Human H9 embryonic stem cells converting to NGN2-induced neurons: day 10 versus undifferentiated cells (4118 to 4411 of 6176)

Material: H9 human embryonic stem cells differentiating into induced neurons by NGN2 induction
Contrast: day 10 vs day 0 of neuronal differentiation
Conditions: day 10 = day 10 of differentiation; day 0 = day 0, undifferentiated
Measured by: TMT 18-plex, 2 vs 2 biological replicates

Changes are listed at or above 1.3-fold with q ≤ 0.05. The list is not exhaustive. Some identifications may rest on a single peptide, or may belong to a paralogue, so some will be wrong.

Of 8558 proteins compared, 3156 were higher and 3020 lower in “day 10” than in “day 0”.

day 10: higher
Microtubule-associated protein RP/EB family member 1 (MAPRE1): 1.8×, 2/2 agree; CYFIP-related Rac1 interactor B (CYRIB): 1.8×, 2/2 agree; Chromodomain-helicase-DNA-binding protein 3 (CHD3): 1.8×, 2/2 agree; Histone H2AX (H2AX): 1.8×, 2/2 agree; Transmembrane emp24 domain-containing protein 4 (TMED4): 1.8×, 2/2 agree; 5'-deoxynucleotidase HDDC2 (HDDC2): 1.8×, 2/2 agree; Glyoxalase domain-containing protein 4 (GLOD4): 1.8×, 2/2 agree; Transcription factor Gibbin (AHDC1): 1.8×, 2/2 agree; Cytoplasmic FMR1-interacting protein 2 (CYFIP2): 1.8×, 2/2 agree; Myosin light polypeptide 6 (MYL6): 1.8×, 2/2 agree; Nexilin (NEXN): 1.8×, 2/2 agree; Pyridoxal kinase (PDXK): 1.8×, 2/2 agree; Protein O-linked-mannose beta-1,2-N-acetylglucosaminyltransferase 1 (POMGNT1): 1.8×, 2/2 agree; Protein CLEC16A (CLEC16A): 1.8×, 2/2 agree; Transmembrane protein 43 (TMEM43): 1.8×, 2/2 agree; Protein lin-28 homolog B (LIN28B): 1.8×, 2/2 agree; AP-1 complex subunit mu-1 (AP1M1): 1.8×, 2/2 agree; Probable cytosolic iron-sulfur protein assembly protein CIAO1 (CIAO1): 1.8×, 2/2 agree; HCLS1-binding protein 3 (HS1BP3): 1.8×, 2/2 agree; Cyclic AMP-dependent transcription factor ATF-2 (ATF2): 1.8×, 2/2 agree; Endoplasmic reticulum-Golgi intermediate compartment protein 1 (ERGIC1): 1.8×, 2/2 agree; Protein VAC14 homolog (VAC14): 1.8×, 2/2 agree; StAR-related lipid transfer protein 3 (STARD3): 1.8×, 2/2 agree; Mitogen-activated protein kinase 9 (MAPK9): 1.8×, 2/2 agree; Bifunctional UDP-N-acetylglucosamine 2-epimerase/N-acetylmannosamine kinase (GNE): 1.8×, 2/2 agree; NADH dehydrogenase [ubiquinone] 1 beta subcomplex subunit 9 (NDUFB9): 1.8×, 2/2 agree; Attractin (ATRN): 1.8×, 2/2 agree; Mitochondrial adenyl nucleotide antiporter SLC25A24 (SLC25A24): 1.8×, 2/2 agree.
Tumor susceptibility gene 101 protein (TSG101): 1.8×, 2/2 agree; V-type proton ATPase subunit E 1 (ATP6V1E1): 1.8×, 2/2 agree; Echinoderm microtubule-associated protein-like 2 (EML2): 1.8×, 2/2 agree; Phospholysine phosphohistidine inorganic pyrophosphate phosphatase (LHPP): 1.8×, 2/2 agree; 2-oxoadipate dehydrogenase complex component E1 (DHTKD1): 1.8×, 2/2 agree; Probable E3 ubiquitin-protein ligase HERC1 (HERC1): 1.8×, 2/2 agree; Deoxyribonuclease TATDN3 (TATDN3): 1.8×, 2/2 agree; Inositol hexakisphosphate and diphosphoinositol-pentakisphosphate kinase 2 (PPIP5K2): 1.8×, 2/2 agree; MAP kinase-activating death domain protein (MADD): 1.8×, 2/2 agree; TBC1 domain family member 10B (TBC1D10B): 1.8×, 2/2 agree; Caspase-7 (CASP7): 1.8×, 2/2 agree; UDP-glucose:glycoprotein glucosyltransferase 1 (UGGT1): 1.8×, 2/2 agree; Spindlin-3 (SPIN3): 1.8×, 2/2 agree; Solute carrier family 25 member 35 (SLC25A35): 1.8×, 2/2 agree; Mitochondrial antiviral-signaling protein (MAVS): 1.8×, 2/2 agree; NADH dehydrogenase [ubiquinone] 1 alpha subcomplex assembly factor 4 (NDUFAF4): 1.8×, 2/2 agree; Protein FAM91A1 (FAM91A1): 1.8×, 2/2 agree; STARD3 N-terminal-like protein (STARD3NL): 1.8×, 2/2 agree; Endosialin (CD248): 1.8×, 2/2 agree; Hydroxysteroid dehydrogenase-like protein 2 (HSDL2): 1.8×, 2/2 agree; Biogenesis of lysosome-related organelles complex 1 subunit 1 (BLOC1S1): 1.8×, 2/2 agree; Serine/threonine/tyrosine-interacting-like protein 2 (STYXL2): 1.8×, 2/2 agree; Long-chain fatty acid transport protein 1 (SLC27A1): 1.8×, 2/2 agree; Pre-B-cell leukemia transcription factor-interacting protein 1 (PBXIP1): 1.8×, 2/2 agree; Dynamin-binding protein (DNMBP): 1.8×, 2/2 agree; Spermatogenesis-defective protein 39 homolog (VIPAS39): 1.8×, 2/2 agree; KICSTOR complex protein kaptin (KPTN): 1.8×, 2/2 agree; Merlin (NF2): 1.8×, 2/2 agree.
NGFI-A-binding protein 1 (NAB1): 1.8×, 2/2 agree; Solute carrier family 25 member 33 (SLC25A33): 1.8×, 2/2 agree; Integrator complex assembly factor WDR73 (WDR73): 1.7×, 2/2 agree; Serine/threonine-protein kinase/endoribonuclease IRE1 (ERN1): 1.7×, 2/2 agree; Complex I assembly factor ACAD9, mitochondrial (ACAD9): 1.7×, 2/2 agree; Protein-L-isoaspartate O-methyltransferase domain-containing protein 1 (PCMTD1): 1.7×, 2/2 agree; Beta-arrestin-2 (ARRB2): 1.7×, 2/2 agree; RPA-related protein RADX (RADX): 1.7×, 2/2 agree; Aminopeptidase B (RNPEP): 1.7×, 2/2 agree; Glucose-6-phosphate 1-dehydrogenase (G6PD): 1.7×, 2/2 agree; 5'-AMP-activated protein kinase subunit beta-1 (PRKAB1): 1.7×, 2/2 agree; Protocadherin alpha-4 (PCDHA4): 1.7×, 2/2 agree; Sodium/hydrogen exchanger 1 (SLC9A1): 1.7×, 2/2 agree; Phosphatidylinositol-3-phosphate phosphatase MTMR7 (MTMR7): 1.7×, 2/2 agree; Claudin domain-containing protein 1 (CLDND1): 1.7×, 2/2 agree; Procollagen galactosyltransferase 2 (COLGALT2): 1.7×, 2/2 agree; Beta-1,3-N-acetylglucosaminyltransferase lunatic fringe (LFNG): 1.7×, 2/2 agree; Protein FAM53C (FAM53C): 1.7×, 2/2 agree; Replication protein A 32 kDa subunit (RPA2): 1.7×, 2/2 agree; 1-phosphatidylinositol 4,5-bisphosphate phosphodiesterase gamma-1 (PLCG1): 1.7×, 2/2 agree; Ataxin-3 (ATXN3): 1.7×, 2/2 agree; DET1- and DDB1-associated protein 1 (DDA1): 1.7×, 2/2 agree; NADH dehydrogenase [ubiquinone] flavoprotein 2, mitochondrial (NDUFV2): 1.7×, 2/2 agree; Protein FAM200A (FAM200A): 1.7×, 2/2 agree; Segment polarity protein dishevelled homolog DVL-1 (DVL1): 1.7×, 2/2 agree; Synaptosomal-associated protein 29 (SNAP29): 1.7×, 2/2 agree; Enoyl-[acyl-carrier-protein] reductase, mitochondrial (MECR): 1.7×, 2/2 agree; Threonine--tRNA ligase 2, cytoplasmic (TARS3): 1.7×, 2/2 agree.
Vacuolar protein sorting-associated protein 37B (VPS37B): 1.7×, 2/2 agree; Beta-adrenergic receptor kinase 1 (GRK2): 1.7×, 2/2 agree; UPF0598 protein C8orf82 (C8orf82): 1.7×, 2/2 agree; Frataxin, mitochondrial (FXN): 1.7×, 2/2 agree; Xyloside xylosyltransferase 1 (XXYLT1): 1.7×, 2/2 agree; Serine/threonine-protein kinase MARK1 (MARK1): 1.7×, 2/2 agree; Ribosome maturation protein SBDS (SBDS): 1.7×, 2/2 agree; Lamin-B1 (LMNB1): 1.7×, 2/2 agree; Lebercilin (LCA5): 1.7×, 2/2 agree; Sodium/hydrogen exchanger 6 (SLC9A6): 1.7×, 2/2 agree; Fumarate hydratase, mitochondrial (FH): 1.7×, 2/2 agree; Calcium/calmodulin-dependent protein kinase type 1D (CAMK1D): 1.7×, 2/2 agree; Replication protein A 14 kDa subunit (RPA3): 1.7×, 2/2 agree; Phosphatidylinositol-3,5-bisphosphate 3-phosphatase MTMR3 (MTMR3): 1.7×, 2/2 agree; Prefoldin subunit 2 (PFDN2): 1.7×, 2/2 agree; 14-3-3 protein gamma (YWHAG): 1.7×, 2/2 agree; MLX-interacting protein (MLXIP): 1.7×, 2/2 agree; Rab5 GDP/GTP exchange factor (RABGEF1): 1.7×, 2/2 agree; Dystonin (DST): 1.7×, 2/2 agree; Centrosomal protein of 97 kDa (CEP97): 1.7×, 2/2 agree; Vesicle transport protein SEC20 (BNIP1): 1.7×, 2/2 agree; Small G protein signaling modulator 3 (SGSM3): 1.7×, 2/2 agree; Endoplasmic reticulum resident protein 44 (ERP44): 1.7×, 2/2 agree; Heterogeneous nuclear ribonucleoprotein A0 (HNRNPA0): 1.7×, 2/2 agree; Thiamine-triphosphatase (THTPA): 1.7×, 2/2 agree; MOB kinase activator 2 (MOB2): 1.7×, 2/2 agree; Syndetin (VPS50): 1.7×, 2/2 agree; Protein jagunal homolog 1 (JAGN1): 1.7×, 2/2 agree.
Peptidyl-prolyl cis-trans isomerase FKBP1A (FKBP1A): 1.7×, 2/2 agree; CMP-sialic acid transporter (SLC35A1): 1.7×, 2/2 agree; F-actin-capping protein subunit alpha-2 (CAPZA2): 1.7×, 2/2 agree; Epidermal growth factor receptor (EGFR): 1.7×, 2/2 agree; Galactokinase (GALK1): 1.7×, 2/2 agree; Cancer-related nucleoside-triphosphatase (NTPCR): 1.7×, 2/2 agree; Receptor-type tyrosine-protein phosphatase F (PTPRF): 1.7×, 2/2 agree; Cytochrome P450 2U1 (CYP2U1): 1.7×, 2/2 agree; Zinc finger protein with KRAB and SCAN domains 8 (ZKSCAN8): 1.7×, 2/2 agree; NADH dehydrogenase [ubiquinone] 1 alpha subcomplex subunit 8 (NDUFA8): 1.7×, 2/2 agree; EGF-like repeat and discoidin I-like domain-containing protein 3 (EDIL3): 1.7×, 2/2 agree; Transmembrane protein 11, mitochondrial (TMEM11): 1.7×, 2/2 agree; F-box/WD repeat-containing protein 8 (FBXW8): 1.7×, 2/2 agree; Platelet-derived growth factor receptor alpha (PDGFRA): 1.7×, 2/2 agree; NADH dehydrogenase [ubiquinone] 1 alpha subcomplex subunit 3 (NDUFA3): 1.7×, 2/2 agree; Beta-hexosaminidase subunit alpha (HEXA): 1.7×, 2/2 agree; Calcium/calmodulin-dependent protein kinase type 1 (CAMK1): 1.7×, 2/2 agree; Cholinesterase (BCHE): 1.7×, 2/2 agree; COMM domain-containing protein 9 (COMMD9): 1.7×, 2/2 agree; RNA-binding protein RO60 (RO60): 1.7×, 2/2 agree; F-actin-capping protein subunit beta (CAPZB): 1.7×, 2/2 agree; Golgi-associated PDZ and coiled-coil motif-containing protein (GOPC): 1.7×, 2/2 agree; GRB2-associated-binding protein 1 (GAB1): 1.7×, 2/2 agree; Vacuolar protein sorting-associated protein 33A (VPS33A): 1.7×, 2/2 agree; Ankyrin repeat domain-containing protein 49 (ANKRD49): 1.7×, 2/2 agree; Chromodomain-helicase-DNA-binding protein 9 (CHD9): 1.7×, 2/2 agree; Ras-related GTP-binding protein B (RRAGB): 1.7×, 2/2 agree; BLOC-1-related complex subunit 8 (BORCS8): 1.7×, 2/2 agree.
Guanine nucleotide-binding protein G(i) subunit alpha-1 (GNAI1): 1.7×, 2/2 agree; Ubiquitin-conjugating enzyme E2 E3 (UBE2E3): 1.7×, 2/2 agree; 6-phosphogluconolactonase (PGLS): 1.7×, 2/2 agree; Membrane-associated guanylate kinase, WW and PDZ domain-containing protein 3 (MAGI3): 1.7×, 2/2 agree; Bromodomain adjacent to zinc finger domain protein 2B (BAZ2B): 1.7×, 2/2 agree; Basement membrane-specific heparan sulfate proteoglycan core protein (HSPG2): 1.7×, 2/2 agree; Small ribosomal subunit protein uS3m (MRPS24): 1.7×, 2/2 agree.

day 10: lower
tRNA:m(4)X modification enzyme TRM13 homolog (TRMT13): 1.7×, 2/2 agree; Hsp70-binding protein 1 (HSPBP1): 1.7×, 2/2 agree; Discoidin, CUB and LCCL domain-containing protein 2 (DCBLD2): 1.7×, 2/2 agree; Renin receptor (ATP6AP2): 1.7×, 2/2 agree; Diphthine--ammonia ligase (DPH6): 1.7×, 2/2 agree; Thiopurine S-methyltransferase (TPMT): 1.7×, 2/2 agree; RNA-binding protein with serine-rich domain 1 (RNPS1): 1.7×, 2/2 agree; Tripartite motif-containing protein 5 (TRIM5): 1.7×, 2/2 agree; Rho guanine nucleotide exchange factor 9 (ARHGEF9): 1.7×, 2/2 agree; Ubiquitin-conjugating enzyme E2 A (UBE2A): 1.7×, 2/2 agree; Protein NCBP2AS2 (NCBP2AS2): 1.7×, 2/2 agree; Proteasome assembly chaperone 1 (PSMG1): 1.7×, 2/2 agree; Ras-related protein R-Ras (RRAS): 1.7×, 2/2 agree; Cytoplasmic aconitate hydratase (ACO1): 1.7×, 2/2 agree; Glucose-fructose oxidoreductase domain-containing protein 1 (GFOD1): 1.7×, 2/2 agree; Electroneutral sodium bicarbonate exchanger 1 (SLC4A8): 1.7×, 2/2 agree; Histone lysine demethylase PHF8 (PHF8): 1.7×, 2/2 agree; M-phase inducer phosphatase 3 (CDC25C): 1.7×, 2/2 agree; N-alpha-acetyltransferase 20 (NAA20): 1.7×, 2/2 agree; Homer protein homolog 2 (HOMER2): 1.7×, 2/2 agree; Synaptotagmin-2 (SYT2): 1.7×, 2/2 agree; DENN domain-containing protein 10 (DENND10): 1.7×, 2/2 agree; Integrator complex subunit 3 (INTS3): 1.7×, 2/2 agree; AP-5 complex subunit beta-1 (AP5B1): 1.7×, 2/2 agree; CST complex subunit CTC1 (CTC1): 1.7×, 2/2 agree; Peptidyl-prolyl cis-trans isomerase D (PPID): 1.7×, 2/2 agree; Ras and Rab interactor 1 (RIN1): 1.7×, 2/2 agree; Deoxynucleotidyltransferase terminal-interacting protein 1 (DNTTIP1): 1.7×, 2/2 agree.
N-alpha-acetyltransferase 10 (NAA10): 1.7×, 2/2 agree; Glomulin (GLMN): 1.7×, 2/2 agree; DNA cross-link repair 1A protein (DCLRE1A): 1.7×, 2/2 agree; Alpha-ketoglutarate-dependent dioxygenase alkB homolog 7, mitochondrial (ALKBH7): 1.7×, 2/2 agree; DNA repair protein SWI5 homolog (SWI5): 1.7×, 2/2 agree; Mediator of DNA damage checkpoint protein 1 (MDC1): 1.7×, 2/2 agree; Zinc finger protein 808 (ZNF808): 1.7×, 2/2 agree; Asparagine--tRNA ligase, cytoplasmic (NARS1): 1.7×, 2/2 agree; TELO2-interacting protein 1 homolog (TTI1): 1.7×, 2/2 agree; DCN1-like protein 4 (DCUN1D4): 1.7×, 2/2 agree; Sulfotransferase 1C2 (SULT1C2): 1.7×, 2/2 agree; Elongation factor 1-beta (EEF1B2): 1.7×, 2/2 agree; Katanin p60 ATPase-containing subunit A-like 2 (KATNAL2): 1.7×, 2/2 agree; Mitochondrial assembly of ribosomal large subunit protein 1 (MALSU1): 1.7×, 2/2 agree; Leucine-rich repeat-containing protein 1 (LRRC1): 1.7×, 2/2 agree; Small ribosomal subunit protein bS1m (MRPS28): 1.7×, 2/2 agree; Breast cancer anti-estrogen resistance protein 1 (BCAR1): 1.7×, 2/2 agree; Legumain (LGMN): 1.7×, 2/2 agree; Ski-like protein (SKIL): 1.7×, 2/2 agree; Ferritin light chain (FTL): 1.7×, 2/2 agree; Pre-mRNA cleavage complex 2 protein Pcf11 (PCF11): 1.7×, 2/2 agree; DNA repair protein XRCC4 (XRCC4): 1.7×, 2/2 agree; PIH1 domain-containing protein 1 (PIH1D1): 1.7×, 2/2 agree; Transcription initiation factor TFIID subunit 8 (TAF8): 1.7×, 2/2 agree; Poly(U)-binding-splicing factor PUF60 (PUF60): 1.7×, 2/2 agree; Pachytene checkpoint protein 2 homolog (TRIP13): 1.7×, 2/2 agree; Zinc finger and BTB domain-containing protein 9 (ZBTB9): 1.7×, 2/2 agree; Large ribosomal subunit protein mL49 (MRPL49): 1.7×, 2/2 agree.
G protein-coupled receptor kinase 6 (GRK6): 1.7×, 2/2 agree; Double-strand-break repair protein rad21 homolog (RAD21): 1.7×, 2/2 agree; Phosphoinositide 3-kinase regulatory subunit 4 (PIK3R4): 1.7×, 2/2 agree; Tyrosine-protein phosphatase non-receptor type 12 (PTPN12): 1.7×, 2/2 agree; Transmembrane protein 59-like (TMEM59L): 1.7×, 2/2 agree; DNA-directed RNA polymerase III subunit RPC4 (POLR3D): 1.7×, 2/2 agree; Acylamino-acid-releasing enzyme (APEH): 1.7×, 2/2 agree; SWI/SNF-related matrix-associated actin-dependent regulator of chromatin subfamily A member 5 (SMARCA5): 1.7×, 2/2 agree; Hephaestin (HEPH): 1.6×, 2/2 agree; Axin-2 (AXIN2): 1.6×, 2/2 agree; Pleckstrin homology domain-containing family A member 5 (PLEKHA5): 1.6×, 2/2 agree; PAX3- and PAX7-binding protein 1 (PAXBP1): 1.6×, 2/2 agree; E3 ubiquitin-protein ligase UHRF2 (UHRF2): 1.6×, 2/2 agree; Ceramide synthase 2 (CERS2): 1.6×, 2/2 agree; Microspherule protein 1 (MCRS1): 1.6×, 2/2 agree; GDP-mannose 4,6 dehydratase (GMDS): 1.6×, 2/2 agree; Ubiquitin carboxyl-terminal hydrolase 33 (USP33): 1.6×, 2/2 agree; Mitochondrial glycine transporter (SLC25A38): 1.6×, 2/2 agree; E3 ubiquitin-protein ligase RBBP6 (RBBP6): 1.6×, 2/2 agree; Protein jagged-1 (JAG1): 1.6×, 2/2 agree; TBC1 domain family member 15 (TBC1D15): 1.6×, 2/2 agree; Large ribosomal subunit protein uL11 (RPL12): 1.6×, 2/2 agree; Protein FAM222B (FAM222B): 1.6×, 2/2 agree; Snurportin-1 (SNUPN): 1.6×, 2/2 agree; BAG family molecular chaperone regulator 4 (BAG4): 1.6×, 2/2 agree; ATP-dependent RNA helicase DDX50 (DDX50): 1.6×, 2/2 agree; Transcription elongation factor A protein-like 9 (TCEAL9): 1.6×, 2/2 agree; Isocitrate dehydrogenase [NADP] cytoplasmic (IDH1): 1.6×, 2/2 agree.
Autophagy-related protein 101 (ATG101): 1.6×, 2/2 agree; Uncharacterized protein KIAA1143 (KIAA1143): 1.6×, 2/2 agree; Heterogeneous nuclear ribonucleoprotein Q (SYNCRIP): 1.6×, 2/2 agree; Pre-mRNA-splicing regulator WTAP (WTAP): 1.6×, 2/2 agree; Exosome complex component RRP43 (EXOSC8): 1.6×, 2/2 agree; Adenylosuccinate synthetase isozyme 1 (ADSS1): 1.6×, 2/2 agree; Coiled-coil domain-containing protein 174 (CCDC174): 1.6×, 2/2 agree; HAUS augmin-like complex subunit 2 (HAUS2): 1.6×, 2/2 agree; Adenylosuccinate lyase (ADSL): 1.6×, 2/2 agree; Progesterone-induced-blocking factor 1 (PIBF1): 1.6×, 2/2 agree; Ewing's tumor-associated antigen 1 (ETAA1): 1.6×, 2/2 agree; DIS3-like exonuclease 1 (DIS3L): 1.6×, 2/2 agree; Nephrocystin-3 (NPHP3): 1.6×, 2/2 agree; Zinc finger protein 202 (ZNF202): 1.6×, 2/2 agree; LIM domain transcription factor LMO4 (LMO4): 1.6×, 2/2 agree; Serine/threonine-protein phosphatase 2A regulatory subunit B'' subunit gamma (PPP2R3C): 1.6×, 2/2 agree; C-1-tetrahydrofolate synthase, cytoplasmic (MTHFD1): 1.6×, 2/2 agree; Eukaryotic translation initiation factor 4 gamma 3 (EIF4G3): 1.6×, 2/2 agree; Calpain-15 (CAPN15): 1.6×, 2/2 agree; Histone-lysine N-methyltransferase 2B (KMT2B): 1.6×, 2/2 agree; rRNA-processing protein FCF1 homolog (FCF1): 1.6×, 2/2 agree; Zinc finger protein 48 (ZNF48): 1.6×, 2/2 agree; BMP/retinoic acid-inducible neural-specific protein 1 (BRINP1): 1.6×, 2/2 agree; Caspase-3 (CASP3): 1.6×, 2/2 agree; Cell surface hyaluronidase CEMIP2 (CEMIP2): 1.6×, 2/2 agree; Signal peptide peptidase-like 2B (SPPL2B): 1.6×, 2/2 agree; Peptidyl-prolyl cis-trans isomerase FKBP4 (FKBP4): 1.6×, 2/2 agree; Protein FAM135A (FAM135A): 1.6×, 2/2 agree.
Fatty acid CoA ligase Acsl3 (ACSL3): 1.6×, 2/2 agree; Mitochondrial enolase superfamily member 1 (ENOSF1): 1.6×, 2/2 agree; Heat shock-related 70 kDa protein 2 (HSPA2): 1.6×, 2/2 agree; readthrough, 40S ribosomal protein S15a (H3BN98): 1.6×, 2/2 agree; Rho GTPase-activating protein 1 (ARHGAP1): 1.6×, 2/2 agree; Kelch-like ECH-associated protein 1 (KEAP1): 1.6×, 2/2 agree; Parafibromin (CDC73): 1.6×, 2/2 agree; Putative ribosomal protein eS26-like (RPS26P11): 1.6×, 2/2 agree; Tyrosine-protein kinase Mer (MERTK): 1.6×, 2/2 agree; Transmembrane protein 59 (TMEM59): 1.6×, 2/2 agree; Lysine-specific demethylase 6A (KDM6A): 1.6×, 2/2 agree; Double-stranded RNA-specific adenosine deaminase (ADAR): 1.6×, 2/2 agree; Porphobilinogen deaminase (HMBS): 1.6×, 2/2 agree; ADP-ribosylhydrolase ARH1 (ADPRH): 1.6×, 2/2 agree; Pseudouridylate synthase RPUSD2 (RPUSD2): 1.6×, 2/2 agree; Breast cancer type 1 susceptibility protein (BRCA1): 1.6×, 2/2 agree; Probable helicase senataxin (SETX): 1.6×, 2/2 agree; Lethal(3)malignant brain tumor-like protein 2 (L3MBTL2): 1.6×, 2/2 agree; Adenosylhomocysteinase (AHCY): 1.6×, 2/2 agree; Polyribonucleotide 5'-hydroxyl-kinase Clp1 (CLP1): 1.6×, 2/2 agree; DNA replication complex GINS protein PSF1 (GINS1): 1.6×, 2/2 agree; RNA binding motif protein, X-linked-like-1 (RBMXL1): 1.6×, 2/2 agree; Ankyrin repeat domain-containing protein 17 (ANKRD17): 1.6×, 2/2 agree; Pre-rRNA-processing protein TSR2 homolog (TSR2): 1.6×, 2/2 agree; Splicing factor 45 (RBM17): 1.6×, 2/2 agree; Myotubularin-related protein 10 (MTMR10): 1.6×, 2/2 agree; snRNA-activating protein complex subunit 3 (SNAPC3): 1.6×, 2/2 agree; Amidophosphoribosyltransferase (PPAT): 1.6×, 2/2 agree.
Cobalamin trafficking protein CblD (MMADHC): 1.6×, 2/2 agree; Inverted formin-2 (INF2): 1.6×, 2/2 agree; Small ribosomal subunit protein mS34 (MRPS34): 1.6×, 2/2 agree; Protein MTSS 2 (MTSS2): 1.6×, 2/2 agree; Nuclear receptor coactivator 4 (NCOA4): 1.6×, 2/2 agree; Small ribosomal subunit protein bS6m (MRPS6): 1.6×, 2/2 agree; Abl interactor 1 (ABI1): 1.6×, 2/2 agree.